**ZMO1432 Fusaric acid resistance protein conserved region, Zymomonas mobilis**

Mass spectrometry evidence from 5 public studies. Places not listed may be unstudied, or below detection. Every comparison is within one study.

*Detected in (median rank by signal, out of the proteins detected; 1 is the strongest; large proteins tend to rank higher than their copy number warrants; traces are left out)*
cultured cells  #1000 of 1500 (3 studies, 970 to 1100)

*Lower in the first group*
oxygen exposure for 120 min vs anaerobic time zero, in Zymomonas mobilis ZM4 cultures in minimal glucose medium: 1.5x (n=3)
aerobic vs anaerobic growth, rich medium, growth phase, in Zymomonas mobilis ZM4 cells grown in rich medium with glucose: 7.1x (n=3)
aerobic vs anaerobic growth, rich medium, stationary phase, in Zymomonas mobilis ZM4 cells grown in rich medium with glucose: 4.5x (n=3)
6 h vs first sample during ammonium-limited shift to N2 fixation, in anaerobic minimal-medium cultures of Zymomonas mobilis ZM4 grown on glucose: 1.5x (n=3)
0.1 M isobutanol vs untreated minimal medium, in Zymomonas mobilis ZM4 cultures grown anaerobically: 2.1x (n=4)
0.15 M isobutanol vs untreated minimal medium, in Zymomonas mobilis ZM4 cultures grown anaerobically: 4.5x (n=4)